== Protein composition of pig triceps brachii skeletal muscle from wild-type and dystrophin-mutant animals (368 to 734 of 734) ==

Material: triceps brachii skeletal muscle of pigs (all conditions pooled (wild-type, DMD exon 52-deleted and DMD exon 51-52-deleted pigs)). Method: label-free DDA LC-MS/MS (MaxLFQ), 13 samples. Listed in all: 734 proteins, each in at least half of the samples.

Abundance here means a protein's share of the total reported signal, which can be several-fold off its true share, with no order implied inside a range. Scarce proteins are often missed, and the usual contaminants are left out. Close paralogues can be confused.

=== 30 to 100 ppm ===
alpha-1B-glycoprotein (A1BG); mth938 domain-containing protein (AAMDC); short/branched chain specific acyl-CoA dehydrogenase, mitochondrial (ACADSB); apoptosis-inducing factor 1, mitochondrial isoform X1 (AIFM1); Aldo-keto reductase family 1 member A1 (AKR1A1); 4-trimethylaminobutyraldehyde dehydrogenase isoform X1 (ALDH9A1); cullin-associated NEDD8-dissociated protein 2 isoform X1 (CAND2); Catalase (CAT); T-complex protein 1 subunit gamma (CCT3); T-complex protein 1 subunit zeta (CCT6A); Cofilin-1 (CFL1); cardiomyopathy-associated protein 5 isoform X1 (CMYA5); catechol O-methyltransferase isoform X1 (COMT); NADH-cytochrome b5 reductase 3-like (CYB5R3); dermatopontin (DPT); dual specificity protein phosphatase 3 (DUSP3); cytoplasmic dynein 1 heavy chain 1 (DYNC1H1); EH domain-containing protein 2 (EHD2); eukaryotic translation initiation factor 4H isoform 2 (EIF4H); elongin-B (ELOB); electron transfer flavoprotein-ubiquinone oxidoreductase, mitochondrial isoform X1 (ETFDH); fibrinogen beta chain precursor (FGB); fibrinogen gamma chain precursor (FGG); filamin-A isoform X10 (FLNA); guanidinoacetate N-methyltransferase isoform X9 (GAMT); glycerol-3-phosphate dehydrogenase, mitochondrial isoform X3 (GPD2); hydroxyacylglutathione hydrolase, mitochondrial isoform X8 (HAGH); 3-hydroxyisobutyrate dehydrogenase, mitochondrial (HIBADH); heterogeneous nuclear ribonucleoprotein K isoform X1 (HNRNPK).
histidine-rich glycoprotein precursor (HRG); 3-hydroxyacyl-CoA dehydrogenase type-2 isoform X1 (HSD17B10); Endoplasmin (HSP90B1); heat shock protein beta-2 (HSPB2); isocitrate dehydrogenase (IDH3B); isocitrate dehydrogenase (IDH3G); importin-5 (IPO5); junctophilin-1 (JPH1); junctophilin-2 (JPH2); importin subunit alpha-4 (KPNA3); importin subunit alpha-3 isoform X2 (KPNA4); kynurenine--oxoglutarate transaminase 3 isoform X4 (KYAT3); laminin subunit alpha-2 (LAMA2); laminin subunit beta-1 (LAMB1); cytochrome b-c1 complex subunit 6, mitochondrial isoform X1 (LOC100524873); acyl-coenzyme A thioesterase 1-like (LOC110255331); leukotriene A-4 hydrolase (LTA4H); NADH dehydrogenase [ubiquinone] 1 alpha subcomplex subunit 12 (NDUFA12); NADH dehydrogenase [ubiquinone] 1 beta subcomplex subunit 4 (NDUFB4); NADH dehydrogenase [ubiquinone] 1 beta subcomplex subunit 9 (NDUFB9); NADH dehydrogenase [ubiquinone] iron-sulfur protein 6, mitochondrial (NDUFS6); NADH dehydrogenase [ubiquinone] flavoprotein 2, mitochondrial (NDUFV2); nidogen-1 isoform X2 (NID1); puromycin-sensitive aminopeptidase (NPEPPS); Succinyl-CoA:3-ketoacid coenzyme A transferase 1, mitochondrial (OXCT1); pre-B-cell leukemia transcription factor-interacting protein 1 (PBXIP1); glycerol-3-phosphate phosphatase (PGP); prohibitin (PHB1); prohibitin-2 (PHB2).
cAMP-dependent protein kinase type I-alpha regulatory subunit (PRKAR1A); cAMP-dependent protein kinase type II-alpha regulatory subunit (PRKAR2A); UV excision repair protein RAD23 homolog B (RAD23B); Small ribosomal subunit protein eS12 (RPS12); 40S ribosomal protein S3a (RPS3A); Protein S100-A6 (S100A6); Small COPII coat GTPase SAR1B (SAR1B); selenium-binding protein 1 isoform X4 (SELENBP1); smoothelin-like protein 1 (SMTNL1); striated muscle preferentially expressed protein kinase (SPEG); hsc70-interacting protein (ST13); synaptopodin (SYNPO); transgelin-2 (TAGLN2); T-complex protein 1 subunit alpha (TCP1); triadin isoform X2 (TRDN); ubiquitin-conjugating enzyme E2 N (UBE2N); ubiquitin-conjugating enzyme E2 variant 1 (UBE2V1); protein unc-45 homolog B (UNC45B).

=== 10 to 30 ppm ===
acyl-coenzyme A thioesterase 13 isoform X1 (ACOT13); acireductone dioxygenase (ADI1); adiponectin precursor (ADIPOQ); protein ADP-ribosylarginine hydrolase-like protein 1 isoform X1 (ADPRHL1); adenylosuccinate lyase (ADSL); aminoacyl tRNA synthase complex-interacting multifunctional protein 1 isoform X1 (AIMP1); adenylate kinase 2, mitochondrial isoform X1 (AK2); fatty aldehyde dehydrogenase isoform X2 (ALDH3A2); Annexin A1 (ANXA1); annexin A11 isoform X2 (ANXA11); beta-2-glycoprotein 1 isoform X1 (APOH); ADP-ribosylation factor 3 isoform X1 (ARF3); PRA1 family protein 3 (ARL6IP5).
Sodium/potassium-transporting ATPase subunit beta-1 (ATP1B1); up-regulated during skeletal muscle growth protein 5 (ATP5MK); barrier-to-autointegration factor (BANF1); bleomycin hydrolase (BLMH); flavin reductase (NADPH) (BLVRB); bisphosphoglycerate mutase (BPGM); basigin precursor (BSG); basic leucine zipper and W2 domain-containing protein 2 isoform X2 (BZW2); complement component 1 Q subcomponent-binding protein, mitochondrial (C1QBP); Complement C3 (C3); voltage-dependent L-type calcium channel subunit alpha-1S (CACNA1S); voltage-dependent L-type calcium channel subunit beta-1 isoform X4 (CACNB1); calumenin isoform X1 (CALU).
calcium/calmodulin-dependent protein kinase type II subunit alpha isoform X6 (CAMK2A); calcium/calmodulin-dependent protein kinase type II subunit gamma isoform X1 (CAMK2G); adenylyl cyclase-associated protein 1 isoform X1 (CAP1); Calpain-1 catalytic subunit (CAPN1); calpain-2 catalytic subunit (CAPN2); Caveolin-1 (CAV1); T-complex protein 1 subunit beta (CCT2); T-complex protein 1 subunit delta (CCT4); T-complex protein 1 subunit epsilon isoform X1 (CCT5); T-complex protein 1 subunit eta (CCT7); T-complex protein 1 subunit theta (CCT8); hsp90 co-chaperone Cdc37 (CDC37); Cell division control protein 42 homolog (CDC42).
cadherin-13 precursor (CDH13); coiled-coil-helix-coiled-coil-helix domain-containing protein 2 (CHCHD2); collagen alpha-1(XV) chain (COL15A1); collagen alpha-2(IV) chain (COL4A2); collagen alpha-2(V) chain isoform X1 (COL5A2); ubiquinone biosynthesis monooxygenase COQ6, mitochondrial (COQ6); coronin-6 (CORO6); ceruloplasmin precursor (CP); carnitine O-palmitoyltransferase 1, muscle isoform isoform X1 (CPT1B); carnitine O-palmitoyltransferase 2, mitochondrial precursor (CPT2); cystatin-B (CSTB); cathepsin D precursor (CTSD); cytochrome b5 reductase 1 isoform X1 (CYB5R1).
aspartate--tRNA ligase, cytoplasmic isoform X1 (DARS1); DNA damage-binding protein 1 (DDB1); ATP-dependent RNA helicase DDX1 (DDX1); Trans-1,2-dihydrobenzene-1,2-diol dehydrogenase (DHDH); Dehydrogenase/reductase SDR family member 4 (DHRS4); dehydrogenase/reductase SDR family member 7C isoform X2 (DHRS7C); dnaJ homolog subfamily A member 2 (DNAJA2); dnaJ homolog subfamily A member 4 (DNAJA4); aspartyl aminopeptidase isoform X1 (DNPEP); dihydropyrimidinase-related protein 2 isoform X2 (DPYSL2); dynein light chain 1, cytoplasmic (DYNLL1); delta(3,5)-Delta(2,4)-dienoyl-CoA isomerase, mitochondrial isoform X2 (ECH1); enoyl-CoA delta isomerase 1, mitochondrial (ECI1).
Elongation factor 1-beta (EEF1B); eukaryotic translation initiation factor 3 subunit J (EIF3J); elongin-C (ELOC); echinoderm microtubule-associated protein-like 1 isoform X7 (EML1); bifunctional glutamate/proline--tRNA ligase isoform X2 (EPRS1); protein FAM162A (FAM162A); farnesyl pyrophosphate synthase isoform X4 (FDPS); fibrinogen alpha chain isoform X2 (FGA); FH1/FH2 domain-containing protein 1 isoform X2 (FHOD1); fibromodulin (FMOD); fascin (FSCN1); fragile X mental retardation syndrome-related protein 1 isoform X1 (FXR1); glyoxalase domain-containing protein 4 (GLOD4).
glutaredoxin-3 (GLRX3); guanine nucleotide-binding protein G(I)/G(S)/G(T) subunit beta-1 (GNB1); alanine aminotransferase 1 isoform X4 (GPT); growth factor receptor-bound protein 2 (GRB2); glyoxylate reductase/hydroxypyruvate reductase (GRHPR); Glutathione S-transferase omega-1 (GSTO1); protein-cysteine N-palmitoyltransferase HHAT-like protein isoform X3 (HHATL); High mobility group protein B1 (HMGB1); heterogeneous nuclear ribonucleoprotein A1 isoform X2 (HNRNPA1); heterogeneous nuclear ribonucleoprotein A3 isoform X5 (HNRNPA3); heterogeneous nuclear ribonucleoprotein D0 isoform X4 (HNRNPD); heterogeneous nuclear ribonucleoprotein H isoform X8 (HNRNPH1); heterogeneous nuclear ribonucleoprotein M isoform X1 (HNRNPM).
very-long-chain 3-oxoacyl-CoA reductase isoform X1 (HSD17B12); heat shock 70 kDa protein 4 (HSPA4); Integrin beta-1-binding protein 2 (ITGB1BP2); isovaleryl-CoA dehydrogenase, mitochondrial (IVD); importin subunit beta-1 (KPNB1); lamin-B1 (LMNB1); leiomodin-3 (LMOD3); fumarylacetoacetate hydrolase domain-containing protein 2 (LOC100522130); eukaryotic translation initiation factor 2 subunit 3 isoform X2 (LOC100624149); protein NipSnap homolog 3A-like isoform X2 (LOC100739365); glutathione S-transferase Mu 1 (LOC106510200); lon protease homolog, mitochondrial (LONP1); dual specificity mitogen-activated protein kinase kinase 1 (MAP2K1).
mitogen-activated protein kinase kinase kinase MLT isoform X2 (MAP3K20); calcium uniporter protein, mitochondrial isoform X1 (MCU); MICOS complex subunit MIC13 (MICOS13); malectin (MLEC); mannose-6-phosphate isomerase (MPI); myosin regulatory light chain 12B (MRLC2); 28S ribosomal protein S36, mitochondrial (MRPS36); ATP synthase F(0) complex subunit 8 (MT-ATP8); NADH-ubiquinone oxidoreductase chain 4 (MT-ND4); Metaxin-2 (MTX2); nucleosome assembly protein 1-like 4 isoform X2 (NAP1L4); ATP-dependent (S)-NAD(P)H-hydrate dehydratase isoform X1 (NAXD); nucleolin isoform X2 (NCL).
NADH dehydrogenase [ubiquinone] 1 alpha subcomplex subunit 11 (NDUFA11); NADH dehydrogenase [ubiquinone] 1 alpha subcomplex subunit 13 (NDUFA13); NADH dehydrogenase [ubiquinone] 1 alpha subcomplex subunit 2 (NDUFA2); NADH dehydrogenase [ubiquinone] 1 alpha subcomplex subunit 6 (NDUFA6); acyl carrier protein, mitochondrial isoform X1 (NDUFAB1); NADH dehydrogenase [ubiquinone] 1 beta subcomplex subunit 7 (NDUFB7); NADH dehydrogenase [ubiquinone] 1 beta subcomplex subunit 8, mitochondrial (NDUFB8); NADH dehydrogenase [ubiquinone] 1 subunit C2 (NDUFC2); NADH dehydrogenase [ubiquinone] iron-sulfur protein 4, mitochondrial isoform X1 (NDUFS4); NADH dehydrogenase [ubiquinone] iron-sulfur protein 5 (NDUFS5); NADH dehydrogenase [ubiquinone] iron-sulfur protein 7, mitochondrial isoform X4 (NDUFS7); NADH dehydrogenase [ubiquinone] iron-sulfur protein 8, mitochondrial isoform X2 (NDUFS8); NADH dehydrogenase [ubiquinone] flavoprotein 3, mitochondrial isoform X1 (NDUFV3).
nexilin isoform X3 (NEXN); probable aminopeptidase NPEPL1 (NPEPL1); nucleophosmin (NPM1); nebulin-related-anchoring protein isoform X7 (NRAP); NSFL1 cofactor p47 isoform X1 (NSFL1C); obg-like ATPase 1 (OLA1); polyadenylate-binding protein 4 isoform X11 (PABPC4); Platelet-activating factor acetylhydrolase IB subunit alpha (PAFAH1B1); prenylcysteine oxidase 1 (PCYOX1); programmed cell death protein 5 (PDCD5); programmed cell death 6-interacting protein isoform X2 (PDCD6IP); protein disulfide-isomerase A4 precursor (PDIA4); protein disulfide-isomerase A6 precursor (PDIA6).
PDZ and LIM domain protein 1 (PDLIM1); profilin-2 isoform X1 (PFN2); phosphoglycerate mutase 1 (PGAM1); pyridoxine-5-phosphate oxidase isoform X1 (PNPO); periostin isoform 1 precursor (POSTN); inorganic pyrophosphatase (PPA1); protein phosphatase 1 regulatory subunit 1A (PPP1R1A); Serine/threonine-protein phosphatase 2A catalytic subunit alpha isoform (PPP2CA); serine/threonine-protein phosphatase 2B catalytic subunit alpha isoform isoform X4 (PPP3CA); calcineurin subunit B type 1 (PPP3R1); peroxiredoxin-4 isoform X1 (PRDX4); prolargin (PRELP); cAMP-dependent protein kinase catalytic subunit alpha isoform X2 (PRKACA).
proline-rich basic protein 1 (PROB1); proteasome subunit alpha type-1 (PSMA1); proteasome subunit alpha type-3 (PSMA3); proteasome subunit alpha type-4 (PSMA4); proteasome subunit alpha type-5 (PSMA5); proteasome subunit alpha type-6 (PSMA6); proteasome subunit alpha type-7 (PSMA7); proteasome subunit beta type-1 (PSMB1); proteasome subunit beta type-4 (PSMB4); proteasome subunit beta type-5 (PSMB5); 26S proteasome regulatory subunit 4 (PSMC1); 26S protease regulatory subunit 6A isoform X2 (PSMC3); 26S protease regulatory subunit 6B (PSMC4).
26S proteasome regulatory subunit 8 (PSMC5); 26S protease regulatory subunit 10B (PSMC6); 26S proteasome non-ATPase regulatory subunit 2 (PSMD2); Dihydropteridine reductase (QDPR); Ras-related protein Rab-1B (RAB1B/RAB1A); ras-related C3 botulinum toxin substrate 1 (RAC1); UV excision repair protein RAD23 homolog A isoform X2 (RAD23A); ras-related protein Rap-1A isoform X1 (RAP1A); Radixin (RDX); receptor expression-enhancing protein 5 (REEP5); rho-related GTP-binding protein RhoC isoform X1 (RHOC); Large ribosomal subunit protein uL16 (RPL10); 60S ribosomal protein L12 (RPL12).
Large ribosomal subunit protein eL22 (RPL22); 60S ribosomal protein L30 isoform X1 (RPL30); 60S ribosomal protein L5 (RPL5); Large ribosomal subunit protein uL10 (RPLP0); Dolichyl-diphosphooligosaccharide--protein glycosyltransferase subunit 1 (RPN1); Dolichyl-diphosphooligosaccharide--protein glycosyltransferase subunit 2 (RPN2); 40S ribosomal protein S14 (RPS14); Small ribosomal subunit protein eS17 (RPS17); Small ribosomal subunit protein uS13 (RPS18); 40S ribosomal protein S19 isoform X2 (RPS19); 40S ribosomal protein S2 (RPS2); Small ribosomal subunit protein uS10 (RPS20); 40S ribosomal protein S25 (RPS25).
Small ribosomal subunit protein uS3 (RPS3); 40S ribosomal protein S4, X isoform (RPS4X); 40S ribosomal protein S5 (RPS5); 40S ribosomal protein S6 isoform X1 (RPS6); 40S ribosomal protein S7 (RPS7); RNA-splicing ligase RtcB homolog (RTCB); protein S100-A10 isoform X1 (S100A10); sorting and assembly machinery component 50 homolog isoform X1 (SAMM50); Succinate dehydrogenase cytochrome b560 subunit, mitochondrial (SDHC); plasminogen activator inhibitor 1 RNA-binding protein isoform X1 (SERBP1); Alpha-1-antitrypsin (SERPINA1); sarcolemmal membrane-associated protein isoform X41 (SLMAP); smoothelin-like protein 2 isoform X3 (SMTNL2).
beta-1-syntrophin (SNTB1); spectrin beta chain, erythrocytic (SPTB); SH3 and cysteine-rich domain-containing protein 3 isoform X1 (STAC3); transforming growth factor-beta-induced protein ig-h3 (TGFBI); mitochondrial import inner membrane translocase subunit Tim13 (TIMM13); TIP41-like protein isoform X1 (TIPRL); talin-1 isoform X5 (TLN1); tubulin alpha-1A chain (TUBA1A); tubulin alpha-8 chain (TUBA8); beta-taxilin isoform X1 (TXLNB); Ubiquitin-conjugating enzyme E2 D2 (UBE2D2); ubiquitin-conjugating enzyme E2 L3 (UBE2L3); Ubiquitin carboxyl-terminal hydrolase isozyme L3 (UCHL3).
general vesicular transport factor p115 (USO1); ubiquitin carboxyl-terminal hydrolase 5 isoform X3 (USP5); vesicle-associated membrane protein 3 (VAMP3); Vesicle-associated membrane protein-associated protein B (VAPB); nuclease-sensitive element-binding protein 1 (YBX1); 14-3-3 protein eta (YWHAH); 14-3-3 protein theta (YWHAQ).

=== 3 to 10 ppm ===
cytoplasmic aconitate hydratase (ACO1); alcohol dehydrogenase class-3 (ADH5); aflatoxin B1 aldehyde reductase member 2 (AKR7A2); methylmalonate-semialdehyde dehydrogenase [acylating], mitochondrial isoform X1 (ALDH6A1); alpha-aminoadipic semialdehyde dehydrogenase (ALDH7A1); adipocyte plasma membrane-associated protein (APMAP); atlastin-2 isoform X9 (ATL2); branched-chain-amino-acid aminotransferase, mitochondrial isoform X6 (BCAT2); biglycan isoform X2 (BGN).
platelet glycoprotein 4 isoform X2 (CD36); CDGSH iron-sulfur domain-containing protein 1 (CISD1); chloride intracellular channel protein 5 (CLIC5); COP9 signalosome complex subunit 4 (COPS4); COP9 signalosome complex subunit 6 (COPS6); coenzyme Q-binding protein COQ10 homolog A, mitochondrial isoform X3 (COQ10A); ubiquinone biosynthesis O-methyltransferase, mitochondrial isoform X2 (COQ3); exportin-2 (CSE1L); cysteine and glycine-rich protein 1 (CSRP1).
cullin-5 isoform X3 (CUL5); protein CutA isoform X2 (CUTA); UPF0587 protein C1orf123 homolog (CZIB); dystroglycan (DAG1); Spliceosome RNA helicase DDX39B (DDX39B); dnaJ homolog subfamily B member 4 isoform X1 (DNAJB4); dipeptidyl peptidase 3 isoform X3 (DPP3); Eukaryotic translation initiation factor 1b (EIF1B); eukaryotic translation initiation factor 4E isoform X2 (EIF4E).
eukaryotic translation initiation factor 4 gamma 1 isoform X17 (EIF4G1); eukaryotic translation initiation factor 5 (EIF5); fibulin-5 isoform X3 (FBLN5); GET3; Glutamate dehydrogenase 1, mitochondrial (GLUD1); Inositol monophosphatase 1 (IMPA1); lanC-like protein 1 isoform X2 (LANCL1); acyl-protein thioesterase 1 (LYPLA1); muscular LMNA-interacting protein isoform X22 (MLIP).
mitochondrial pyruvate carrier 2 (MPC2); mitochondrial carrier homolog 2 (MTCH2); NADH dehydrogenase [ubiquinone] 1 beta subcomplex subunit 6 (NDUFB6); poly(rC)-binding protein 2 isoform X42 (PCBP2); prefoldin subunit 5 (PFDN5); peptidyl-prolyl cis-trans isomerase NIMA-interacting 1 (PIN1); 1-phosphatidylinositol 4,5-bisphosphate phosphodiesterase delta-4 (PLCD4); Serine/threonine-protein phosphatase 2A 55 kDa regulatory subunit B alpha isoform (PPP2R2A); serine/threonine-protein phosphatase 2B catalytic subunit beta isoform isoform X1 (PPP3CB).
Prolyl endopeptidase (PREP); 26S proteasome regulatory subunit 7 (PSMC2); 26S proteasome non-ATPase regulatory subunit 14 (PSMD14); Proteasome activator complex subunit 1 (PSME1); Ras-related protein Rab-11A (RAB11A); ras-related protein Rab-5B (RAB5B); 60S ribosomal protein L10a isoform X1 (RPL10A); Large ribosomal subunit protein uL14 (RPL23); 60S ribosomal protein L27a (RPL27A).
40S ribosomal protein S13 (RPS13); 40S ribosomal protein S15a isoform X1 (RPS15A); Small ribosomal subunit protein uS9 (RPS16); Small ribosomal subunit protein eS21 (RPS21); serine--tRNA ligase, cytoplasmic (SARS1); splicing factor, proline- and glutamine-rich isoform X1 (SFPQ); serine-threonine kinase receptor-associated protein (STRAP); succinate--CoA ligase (SUCLG2); thy-1 membrane glycoprotein isoform X1 (THY1).